Proteins of the Atlantic salmon medulla oblongata at 14 °C (rows 1–234 of 9142)

The medulla oblongata was dissected from post-smolt Atlantic salmon (about 450 g) kept in seawater tanks as the control group of a warming trial. These fish were held at 15 °C and then 14 °C for ten weeks. The medulla is the hindbrain region that controls autonomic functions such as breathing and heart rate, and it carries many myelinated fibre tracts.

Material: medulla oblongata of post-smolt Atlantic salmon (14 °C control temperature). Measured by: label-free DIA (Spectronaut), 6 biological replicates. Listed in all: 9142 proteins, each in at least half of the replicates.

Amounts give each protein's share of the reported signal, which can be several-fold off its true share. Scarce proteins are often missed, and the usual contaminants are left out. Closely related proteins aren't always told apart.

| gene name | protein name | amount (ppm) | found in |
| --- | --- | --- | --- |
| LOC106601614 | Tubulin beta chain | 46000 | 6/6 |
| LOC100380681 | Tubulin alpha chain | 44000 | 6/6 |
| LOC106598524 | Neurofilament medium polypeptide-like | 31000 | 6/6 |
| LOC106564005 | Actin, cytoplasmic 1-like | 22000 | 6/6 |
| LOC106586921 | Tubulin alpha chain | 19000 | 6/6 |
| LOC106574724 | Sodium/potassium-transporting ATPase subunit alpha | 18000 | 6/6 |
| myp0 | Myelin P0 protein isoform X1 | 17000 | 6/6 |
| KCRB | creatine kinase | 13000 | 6/6 |
| G3P | Glyceraldehyde-3-phosphate dehydrogenase | 12000 | 6/6 |
| LOC106600490 | Myelin protein P0-like isoform X1 | 11000 | 6/6 |
| LOC106580690 | Dehydrogenase/reductase SDR family member 12-like isoform X1 | 10000 | 6/6 |
| LOC106599713 | Tubulin beta chain | 10000 | 6/6 |
| LOC100196679 | ATP synthase subunit beta | 9300 | 6/6 |
| ENOA | phosphopyruvate hydratase | 9300 | 6/6 |
| TBB5 | Tubulin beta chain | 9100 | 6/6 |
| LOC106605407 | Tubulin beta chain | 9100 | 6/6 |
| atp5a1 | ATP synthase subunit alpha | 8700 | 6/6 |
| LOC106587214 | Pyruvate kinase | 7900 | 6/6 |
| LOC106605102 | Sodium/potassium-transporting ATPase subunit alpha | 7700 | 6/6 |
| B3GLT | Beta-1,3-glucosyltransferase | 7600 | 6/6 |
| LOC106605072 | Myelin basic protein | 7500 | 6/6 |
| FABP4 | Fatty acid-binding protein, adipocyte | 7100 | 6/6 |
| dpyl3 | Dihydropyrimidinase-related protein 3 isoform X1 | 6900 | 6/6 |
| LOC106575536 | Tubulin alpha chain | 6700 | 6/6 |
| S100B | Calcium binding protein beta | 6700 | 6/6 |
| tbb2c | Tubulin beta chain | 6300 | 6/6 |
| LOC106580784 | 14-3-3 protein epsilon-like isoform X1 | 6200 | 6/6 |
| LOC106585106 | Low molecular weight neuronal intermediate filament-like | 6200 | 6/6 |
| LOC106563220 | Dihydropyrimidinase-related protein 2 isoform X1 | 6200 | 6/6 |
| LOC106585868 | Malate dehydrogenase | 6100 | 6/6 |
| FABP7 | Fatty acid-binding protein, brain | 5900 | 6/6 |
| LOC106564629 | Glial fibrillary acidic protein-like | 5100 | 6/6 |
| MDHM | Malate dehydrogenase | 5100 | 6/6 |
| KCRT | creatine kinase | 4900 | 6/6 |
| LOC106590085 | Tubulin beta chain | 4700 | 6/6 |
| H2AX | Histone H2A | 4400 | 6/6 |
| LOC106606192 | Actin, non-muscle 6.2 | 4300 | 6/6 |
| ina | Alpha-internexin | 4200 | 6/6 |
| EPD1 | Ependymin-1 | 4200 | 6/6 |
| COF2 | Cofilin-2 | 3800 | 6/6 |
| ALDOA | Fructose-bisphosphate aldolase | 3700 | 6/6 |
| LOC106600082 | Histone H4 | 3700 | 6/6 |
| LOC106566383 | phosphopyruvate hydratase | 3700 | 6/6 |
| ppia1 | Peptidyl-prolyl cis-trans isomerase | 3700 | 6/6 |
| LOC106603383 | Myelin proteolipid protein isoform X2 | 3600 | 6/6 |
| ADT2 | ADP/ATP translocase | 3400 | 6/6 |
| LOC106607262 | Synaptic vesicle membrane protein VAT-1 homolog | 3200 | 6/6 |
| ef1a | Elongation factor 1-alpha | 3100 | 6/6 |
| TBB1 | Tubulin beta chain | 3100 | 6/6 |
| LOC106561670 | L-lactate dehydrogenase | 2900 | 6/6 |
| LOC106613013 | Heat shock cognate 70 kDa protein-like isoform X2 | 2900 | 6/6 |
| HBB1 | Beta-globin | 2900 | 6/6 |
| LDHB | L-lactate dehydrogenase | 2900 | 6/6 |
| VDAC2 | Voltage-dependent anion-selective channel protein 2 | 2900 | 6/6 |
| LOC106583880 | Vesicle-fusing ATPase | 2900 | 6/6 |
| LOC106582524 | Tubulin alpha chain | 2600 | 6/6 |
| LOC106565438 | Tubulin alpha chain | 2500 | 6/6 |
| LOC106601521 | Glial fibrillary acidic protein-like | 2500 | 6/6 |
| hba | Hemoglobin subunit alpha | 2500 | 6/6 |
| LOC100194623 | Fructose-bisphosphate aldolase | 2500 | 6/6 |
| alb2 | Albumin 2 | 2500 | 6/6 |
| LOC106601078 | Hemoglobin subunit alpha-like | 2400 | 6/6 |
| ANX13 | Annexin | 2400 | 6/6 |
| LOC106600414 | dynamin GTPase | 2300 | 6/6 |
| LOC106580568 | ATP synthase subunit alpha | 2300 | 6/6 |
| LOC106569776 | Myelin basic protein | 2200 | 6/6 |
| LOC106580499 | Low molecular weight neuronal intermediate filament-like | 2100 | 6/6 |
| hs90b | Heat shock protein HSP 90-beta isoform X1 | 2100 | 6/6 |
| LOC106564313 | Phosphoglycerate mutase | 2100 | 6/6 |
| LOC106612287 | Neurofilament light polypeptide-like | 2000 | 6/6 |
| LOC106601239 | Aconitate hydratase, mitochondrial | 2000 | 6/6 |
| idh3a | Isocitrate dehydrogenase | 2000 | 6/6 |
| LOC106613051 | Tubulin beta chain | 2000 | 6/6 |
| UCHL1 | Ubiquitin carboxyl-terminal hydrolase | 2000 | 6/6 |
| fabp3 | Fatty acid-binding protein, heart | 2000 | 6/6 |
| TPIS | Triosephosphate isomerase | 2000 | 6/6 |
| VDAC1 | Voltage-dependent anion-selective channel protein 1 | 2000 | 6/6 |
| AT1B4 | Sodium/potassium-transporting ATPase subunit beta | 1900 | 6/6 |
| LOC106584177 | Glutamine synthetase | 1900 | 6/6 |
| LOC106569359 | Histone H2B | 1900 | 6/6 |
| LOC106582505 | Tubulin alpha chain | 1900 | 6/6 |
| LOC106588233 | Myelin basic protein | 1900 | 6/6 |
| COX41 | Cytochrome c oxidase subunit 4 | 1800 | 6/6 |
| LOC106608170 | Actin, alpha cardiac muscle 1-like | 1700 | 6/6 |
| LOC106589387 | Actin, aortic smooth muscle | 1700 | 6/6 |
| aldoc | Fructose-bisphosphate aldolase | 1700 | 6/6 |
| AT233 | Sodium/potassium-transporting ATPase subunit beta | 1700 | 6/6 |
| nefl | Neurofilament light polypeptide isoform X1 | 1700 | 6/6 |
| LOC106564857 | Malate dehydrogenase | 1600 | 6/6 |
| LOC106567513 | Dihydropyrimidinase-related protein 3-like isoform X1 | 1600 | 6/6 |
| LOC106572524 | Citrate synthase | 1600 | 6/6 |
| LOC106583351 | Triosephosphate isomerase | 1600 | 6/6 |
| LOC106580290 | Neurofilament heavy polypeptide-like isoform X1 | 1600 | 6/6 |
| VATA | H(+)-transporting two-sector ATPase | 1500 | 6/6 |
| atp5c1 | ATP synthase subunit gamma | 1500 | 6/6 |
| KCRU | creatine kinase | 1400 | 6/6 |
| atp5f1 | ATP synthase subunit b | 1400 | 6/6 |
| epd2 | Ependymin-2 | 1400 | 6/6 |
| LOC106601018 | Heat shock 70 kDa protein-like | 1400 | 6/6 |
| LOC106566140 | Neurofilament medium polypeptide-like | 1300 | 6/6 |
| LOC106595370 | Fascin | 1300 | 6/6 |
| LOC106589533 | Aconitate hydratase, mitochondrial | 1300 | 6/6 |
| LOC100194640 | Isocitrate dehydrogenase | 1300 | 6/6 |
| LOC106572604 | Tubulin alpha chain | 1300 | 6/6 |
| LOC106563129 | Syntaxin-binding protein 1-like isoform X1 | 1200 | 6/6 |
| LOC106577998 | Protein NDRG2 | 1200 | 6/6 |
| LOC106573351 | Amino acid transporter | 1200 | 6/6 |
| LOC106586934 | Tubulin beta chain | 1200 | 6/6 |
| LOC106577387 | Malate dehydrogenase | 1200 | 6/6 |
| PGK | Phosphoglycerate kinase | 1200 | 6/6 |
| LOC100194659 | Ubiquitin-60S ribosomal protein L40 | 1200 | 6/6 |
| vdac3 | Voltage-dependent anion channel 3 isoform X1 | 1200 | 6/6 |
| PPIA | Peptidyl-prolyl cis-trans isomerase | 1100 | 6/6 |
| LOC106572620 | Rab GDP dissociation inhibitor | 1100 | 6/6 |
| ATP5E | ATP synthase subunit epsilon, mitochondrial | 1100 | 6/6 |
| LOC106608154 | Ras-related protein Rab-15-like | 1100 | 6/6 |
| kad | Adenylate kinase isoenzyme 1 | 1100 | 6/6 |
| PYGM | Alpha-1,4 glucan phosphorylase | 1100 | 6/6 |
| LOC106609353 | Rab GDP dissociation inhibitor | 1100 | 6/6 |
| COII | Cytochrome c oxidase subunit 2 | 1100 | 6/6 |
| LOC106603064 | Pyruvate dehydrogenase E1 component subunit alpha | 1100 | 6/6 |
| LOC100194724 | ATP synthase subunit O, mitochondrial | 1100 | 6/6 |
| LOC106562702 | Voltage-dependent anion-selective channel protein 2-like isoform X1 | 1100 | 6/6 |
| tuba8l2 | Tubulin alpha chain | 990 | 6/6 |
| pgk1 | Phosphoglycerate kinase | 980 | 6/6 |
| STX1B | Syntaxin-1B | 980 | 6/6 |
| LOC106566654 | 14-3-3 protein beta/alpha-2 | 960 | 6/6 |
| tbb3 | Tubulin beta-3 chain isoform X1 | 960 | 6/6 |
| LOC106606208 | Ras-related C3 botulinum toxin substrate 1-like | 960 | 6/6 |
| LOC106569430 | Transitional endoplasmic reticulum ATPase | 960 | 6/6 |
| LOC106567875 | Sodium/potassium-transporting ATPase subunit beta | 950 | 6/6 |
| LOC106582657 | 14-3-3 protein beta/alpha-1 | 940 | 6/6 |
| stxb6 | Syntaxin-binding protein 6 isoform X1 | 940 | 6/6 |
| NDKA | Nucleoside diphosphate kinase | 930 | 6/6 |
| GBB1 | Guanine nucleotide-binding protein G(I)/G(S)/G(T) subunit beta-1 isoform X1 | 910 | 6/6 |
| EF2 | Elongation factor 2 | 910 | 6/6 |
| pdhb | Pyruvate dehydrogenase E1 component subunit beta | 910 | 6/6 |
| LOC106581108 | Clathrin heavy chain | 900 | 6/6 |
| LOC106584919 | Neurofilament medium polypeptide-like | 900 | 6/6 |
| LOC106585556 | Dihydropyrimidinase-related protein 2-like | 890 | 6/6 |
| LOC106566148 | Neurofilament medium polypeptide-like | 890 | 6/6 |
| LOC100136430 | 60 kDa heat shock protein, mitochondrial | 880 | 6/6 |
| LOC106586335 | Isocitrate dehydrogenase | 880 | 6/6 |
| NFM | Neurofilament medium polypeptide | 870 | 6/6 |
| LOC106583126 | F-box only protein 2-like | 850 | 6/6 |
| LOC106576545 | phosphopyruvate hydratase | 840 | 6/6 |
| ckm2 | creatine kinase | 820 | 6/6 |
| LOC106563330 | Neurofilament light polypeptide-like | 800 | 6/6 |
| LOC106563481 | Peroxiredoxin-5 | 780 | 6/6 |
| LOC106585993 | Protein RUFY3-like | 780 | 6/6 |
| LOC106609471 | V-type proton ATPase subunit E 1-like | 770 | 6/6 |
| pygma | Alpha-1,4 glucan phosphorylase | 770 | 6/6 |
| CYC | Cytochrome c | 770 | 6/6 |
| sucla2 | Succinate--CoA ligase | 760 | 6/6 |
| GSTA | Glutathione S-transferase A | 760 | 6/6 |
| LOC106610028 | Succinate--CoA ligase | 760 | 6/6 |
| GLNA | Glutamine synthetase | 750 | 6/6 |
| TCPQ | T-complex protein 1 subunit theta | 740 | 6/6 |
| LOC106572042 | Transforming protein RhoA-like isoform X1 | 740 | 6/6 |
| LOC106565806 | Cytochrome b-c1 complex subunit 1, mitochondrial-like | 740 | 6/6 |
| PP2AB | Serine/threonine-protein phosphatase | 740 | 6/6 |
| PGAM1 | Phosphoglycerate mutase | 730 | 6/6 |
| ATP5H | ATP synthase subunit d, mitochondrial | 720 | 6/6 |
| LOC106603043 | ADP/ATP translocase | 720 | 6/6 |
| trf | Serotransferrin | 710 | 6/6 |
| PHB2 | Prohibitin | 700 | 6/6 |
| ap180 | Clathrin coat assembly protein AP180 isoform X1 | 690 | 6/6 |
| VATB2 | Vacuolar proton pump subunit B | 680 | 6/6 |
| LOC106609344 | Aconitate hydratase, mitochondrial | 680 | 6/6 |
| LOC106565238 | Dihydropyrimidinase-related protein 2-like | 670 | 6/6 |
| LOC106607300 | V-type proton ATPase subunit a | 670 | 6/6 |
| LOC106601051 | Hemoglobin subunit beta-like | 670 | 6/6 |
| LOC106562832 | Spectrin alpha chain, non-erythrocytic 1-like isoform X1 | 670 | 6/6 |
| LOC106587404 | Aspartate aminotransferase | 660 | 6/6 |
| LOC106584897 | calcium/calmodulin-dependent protein kinase | 650 | 6/6 |
| LOC106586883 | Hemopexin | 650 | 6/6 |
| LOC106566461 | Neurofilament light polypeptide-like | 650 | 6/6 |
| LOC106608116 | Visinin-like protein 1 | 640 | 6/6 |
| ECHB | Trifunctional enzyme subunit beta, mitochondrial | 630 | 6/6 |
| dpyl5 | Dihydropyrimidinase-related protein 5 isoform X1 | 630 | 6/6 |
| gdh2 | Glutamate dehydrogenase | 620 | 6/6 |
| VIME | Vimentin | 620 | 6/6 |
| LOC106588477 | Adenylyl cyclase-associated protein | 610 | 6/6 |
| h3f3a | Histone H3 | 610 | 6/6 |
| LOC106583071 | Interferon regulatory factor 6-like | 610 | 5/6 |
| hspa8 | Heat shock cognate 70 kDa protein | 600 | 6/6 |
| vat1 | Synaptic vesicle membrane protein VAT-1 homolog | 600 | 6/6 |
| LOC106567728 | Neural cell adhesion molecule 1-like isoform X1 | 600 | 6/6 |
| LOC106587691 | Aminopeptidase | 590 | 6/6 |
| LOC106584644 | Microtubule-associated protein 1B-like isoform X1 | 590 | 6/6 |
| LOC106590227 | Annexin | 590 | 6/6 |
| CALM | Calmodulin | 590 | 6/6 |
| LOC106563593 | H(+)-transporting two-sector ATPase | 590 | 6/6 |
| trap1 | Heat shock protein 75 kDa, mitochondrial | 590 | 6/6 |
| f10a1 | Hsc70-interacting protein isoform X1 | 580 | 6/6 |
| LOC106587424 | Guanine nucleotide-binding protein G(O) subunit alpha-like | 580 | 6/6 |
| dlat | Acetyltransferase component of pyruvate dehydrogenase complex | 580 | 6/6 |
| LOC106573575 | Ras-related protein Rab-11B-like | 580 | 6/6 |
| 1433B | 14-3-3 protein theta | 570 | 6/6 |
| LOC106590208 | Carbonic anhydrase | 570 | 6/6 |
| LOC106576021 | Phosphate carrier protein, mitochondrial | 570 | 6/6 |
| LOC106572708 | Isocitrate dehydrogenase | 570 | 6/6 |
| rtn4 | Reticulon | 570 | 6/6 |
| phb | Prohibitin | 560 | 6/6 |
| LOC106580348 | T-complex protein 1 subunit gamma | 560 | 6/6 |
| VATG1 | V-type proton ATPase subunit G | 560 | 6/6 |
| LOC106560389 | Desmocollin-2-like isoform X1 | 550 | 5/6 |
| GSTP1 | Glutathione S-transferase | 550 | 6/6 |
| LOC106604437 | Sodium/potassium-transporting ATPase subunit beta | 550 | 6/6 |
| LOC106576044 | Synapsin-3-like | 550 | 6/6 |
| LOC100136353 | Nucleoside diphosphate kinase | 540 | 6/6 |
| NDUAC | NADH dehydrogenase [ubiquinone] 1 alpha subcomplex subunit 12 | 540 | 6/6 |
| LOC106568273 | Voltage-dependent anion-selective channel protein 2-like isoform X1 | 540 | 6/6 |
| CX6A1 | Cytochrome c oxidase subunit | 540 | 6/6 |
| LOC106565373 | non-specific serine/threonine protein kinase | 540 | 6/6 |
| acat1 | Acetyl-CoA acetyltransferase, mitochondrial | 540 | 6/6 |
| gnao1 | Guanine nucleotide-binding protein G(O) subunit alpha isoform X1 | 540 | 6/6 |
| LOC106583101 | Succinate dehydrogenase [ubiquinone] iron-sulfur subunit, mitochondrial | 530 | 6/6 |
| LOC106583920 | AP-2 complex subunit alpha | 520 | 6/6 |
| LOC106612629 | Uncharacterized protein LOC106612629 | 520 | 6/6 |
| NDUS3 | NADH dehydrogenase [ubiquinone] iron-sulfur protein 3, mitochondrial | 520 | 6/6 |
| TDX | Peroxiredoxin | 510 | 6/6 |
| LOC106601015 | ATP-citrate synthase | 510 | 6/6 |
| IDHP | Isocitrate dehydrogenase | 510 | 6/6 |
| LOC106604734 | Ras-related protein Rab-6A-like isoform X3 | 500 | 6/6 |
| LEG | Galectin | 500 | 6/6 |
| LOC106571703 | Protein Z-dependent protease inhibitor-like | 500 | 6/6 |
| atp5l | ATP synthase subunit | 500 | 6/6 |
| LOC106563054 | Vacuolar proton pump subunit B | 500 | 6/6 |
| LOC106571252 | 14-3-3 protein zeta | 490 | 6/6 |
| LOC106585555 | Glial fibrillary acidic protein-like | 490 | 6/6 |
| LOC106582071 | Ras-related protein Rab-5A-like | 490 | 6/6 |
| LOC106565197 | Isocitrate dehydrogenase | 480 | 6/6 |
| LOC106578818 | Uncharacterized protein LOC106578818 isoform X1 | 480 | 6/6 |

Tubulins, neurofilament medium chain, Na+/K+-ATPase and the myelin proteins P0, myelin basic protein and proteolipid protein rank high, which fits a region rich in myelinated axons.